## AVL9 – AVL9 cell migration associated in Sus scrofa

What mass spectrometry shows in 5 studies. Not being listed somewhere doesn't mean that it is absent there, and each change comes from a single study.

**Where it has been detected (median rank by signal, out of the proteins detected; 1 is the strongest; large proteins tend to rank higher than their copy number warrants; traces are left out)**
cerebral cortex  no. 1200 of 4600 (1 study)
pancreas  no. 2100 of 6500 (2 studies, 1600 to 2600)
caudate nucleus  no. 2000 of 5100 (1 study)
pituitary gland  no. 2700 of 6400 (1 study)
pancreatic ductal organoids  no. 5000 of 8300 (1 study)